Title: PF3D7_0614400 (Pre-mRNA-splicing factor CWF7, putative) in Plasmodium falciparum [C6KSY5]

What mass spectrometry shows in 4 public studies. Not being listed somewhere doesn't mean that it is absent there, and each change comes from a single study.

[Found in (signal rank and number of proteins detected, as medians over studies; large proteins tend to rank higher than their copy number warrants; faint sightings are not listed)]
- cultured cells (Plasmodium falciparum with Homo sapiens) [no. 1300 of 2500 (1 study)]
- asexual blood stage (Plasmodium falciparum with Homo sapiens) [no. 2000 of 5900 (1 study)]
- cultured cells [no. 1600 of 3800 (2 studies, 1400 to 1800)]
- gametocytes [no. 2400 of 4300 (1 study)]